# Cecal content metabolites in 129S6 versus C57BL/6J mice on a high-fat diet

Male 129S6 mice from one vendor and C57BL/6J mice from another were fed a 60% fat diet for 12 weeks. Cecal contents were then profiled by HILIC LC-MS in positive mode. 129S6 mice resist diet-induced metabolic syndrome, while C57BL/6J mice are prone to it. Because vendor-specific gut microbiomes differ, the comparison mixes host genetic and microbial effects.

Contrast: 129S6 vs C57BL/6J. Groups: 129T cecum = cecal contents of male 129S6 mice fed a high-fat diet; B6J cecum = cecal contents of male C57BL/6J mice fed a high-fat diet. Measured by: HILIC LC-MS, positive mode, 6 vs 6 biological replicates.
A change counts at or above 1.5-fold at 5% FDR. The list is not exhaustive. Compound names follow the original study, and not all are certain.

Of 138 compounds compared, 25 were higher and 32 lower in “129T cecum” than in “B6J cecum”.

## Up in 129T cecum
Imidazoleacetic acid: 7.7×, q=6e-05; Proline betaine: 6.7×, q=0.02; Acisoga: 5.6×, q=0.0001; N-Methylproline: 4.6×, q=0.01; CAR 18:1;O: 4.3×, q=0.005; CAR 16:0;O: 4.2×, q=0.002; DMGV: 4×, q=0.005; Acetylcholine: 3.7×, q=0.04; Glutamic acid: 3.6×, q=6e-05; Sphinganine: 3.1×, q=0.005; N-Acetylgalactosamine: 3.1×, q=0.007; PE P-34:2 or PE O-34:3: 3.1×, q=0.003; Deoxycytidine: 2.8×, q=0.003; Methionine sulfoxide: 2.8×, q=0.005; N-Acetylarginine: 2.8×, q=0.003; Aminoisobutyric acid: 2.5×, q=0.005; 4-Acetamidobutanoic acid: 2.5×, q=0.04; Pipecolic acid: 2.4×, q=0.01; 3-Dehydroxycarnitine: 2.2×, q=0.03; Thiamine: 2.2×, q=0.007; N-Acetylleucine: 1.9×, q=0.02; Carnitine: 1.8×, q=0.005; PE P-34:1 or PE O-34:2: 1.7×, q=0.03; Cer 18:1;O2/16:0: 1.6×, q=0.05; Threonine: 1.6×, q=0.01.

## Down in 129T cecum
Glycerophosphocholine: 69×, q=6e-05; Anserine: 13×, q=0.002; PC 32:2: 7.5×, q=0.02; Phosphocholine: 6.9×, q=0.003; CAR DC3:0(2Me): 5.4×, q=0.01; CAR 18:2: 5×, q=0.005; 7-Methylguanine: 4.6×, q=0.03; LPC 16:1: 4.3×, q=0.004; CAR 3:0: 4.2×, q=0.03; Kynurenic acid: 4×, q=0.005; LPC 18:2: 3.9×, q=0.002; LPC 18:1: 3.3×, q=0.005; Arginine: 3×, q=0.05.
CAR 18:1: 2.9×, q=0.006; SDMA: 2.8×, q=0.005; LPE 18:2: 2.7×, q=0.04; LPE 16:0: 2.4×, q=0.002; LPC 16:0: 2.3×, q=0.008; CAR 18:0: 2.2×, q=0.01; LPE 18:0: 2.2×, q=0.002; CAR 16:0: 2.2×, q=0.01; LPC 20:3: 2.1×, q=0.01; LPE 18:1: 2.1×, q=0.01; LPC 20:1: 2.1×, q=0.01; LPC 18:0: 2×, q=0.007; LPC 18:3: 1.9×, q=0.03.
Trimethylamine N-oxide: 1.9×, q=0.02; PC 34:3: 1.8×, q=0.04; Dimethylarginine: 1.8×, q=0.01; PC 30:0: 1.8×, q=0.03; Lysine: 1.6×, q=0.01; Glutamine: 1.6×, q=0.01.

Glycerophosphocholine is far lower in 129S6 cecal contents, along with phosphocholine, anserine and many lysophospholipids and acylcarnitines. Imidazoleacetic acid, proline betaine and N-methylproline are higher. Host genetics and vendor-derived microbiota cannot be separated in this comparison.